Dzip1l – Cilium assembly protein DZIP1L, Mus musculus

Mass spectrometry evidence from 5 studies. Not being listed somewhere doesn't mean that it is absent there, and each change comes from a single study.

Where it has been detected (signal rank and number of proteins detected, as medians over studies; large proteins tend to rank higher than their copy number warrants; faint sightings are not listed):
- embryonic stem cells; rank 4000 of 7200 (1 study)
- lung; rank 4300 of 7400 (2 studies, 2600 to 6000)
- brain; rank 5600 of 9900 (1 study)

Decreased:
- 200 nM halofuginone (5 h) vs untreated, in eIF2α A/A cells, in mouse embryonic fibroblasts with non-phosphorylatable eIF2α (S51A, A/A): 1.3x (n=2)